# Plasma lipids after Roux-en-Y gastric bypass compared with unoperated diet-induced obese male Wistar rats

Male Wistar rats on a choice of standard chow and high-fat diet underwent Roux-en-Y gastric bypass (RYGB), a surgery that bypasses most of the stomach and the upper small intestine and leads to lasting weight loss. They were compared with obese litter mates on the same diet that had no surgery. Plasma lipids and carnitines were measured with a targeted kit.

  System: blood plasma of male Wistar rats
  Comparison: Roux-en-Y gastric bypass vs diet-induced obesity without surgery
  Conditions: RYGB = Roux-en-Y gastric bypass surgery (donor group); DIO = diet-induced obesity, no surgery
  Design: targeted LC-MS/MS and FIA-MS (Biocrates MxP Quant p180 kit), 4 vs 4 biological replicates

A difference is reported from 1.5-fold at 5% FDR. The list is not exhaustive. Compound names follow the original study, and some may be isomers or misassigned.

Of 141 compounds tested, 1 was higher and 10 lower in “RYGB” than in “DIO”.

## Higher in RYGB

| compound | fold change | consistent replicates |
| --- | --- | --- |
| CAR 3:0 | 2.8x | 4/4 |

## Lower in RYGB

| compound | fold change | consistent replicates |
| --- | --- | --- |
| SM with a 26:1 acyl chain | 2.9x | 4/4 |
| SM 24:1;O3 | 2.5x | 4/4 |
| PC 36:0 | 2x | 4/4 |
| SM with a 16:1 acyl chain | 1.8x | 4/4 |
| SM with a 18:1 acyl chain | 1.8x | 4/4 |
| SM with a 18:0 acyl chain | 1.7x | 4/4 |
| SM with a 16:0 acyl chain | 1.7x | 4/4 |
| SM with a 24:0 acyl chain | 1.5x | 4/4 |
| PC 38:3 | 1.5x | 4/4 |
| CAR 12:0 | 1.5x | 4/4 |

Most of the differences are decreases in sphingomyelins, spanning species with 16:0, 18:0, 24:0 and 26:1 acyl chains as well as SM 24:1;O3, while propionylcarnitine (CAR 3:0) is the main species that rises. Lean chow-fed rats share part of this pattern, so some of it may reflect lower body weight or lower fat intake rather than the surgery itself.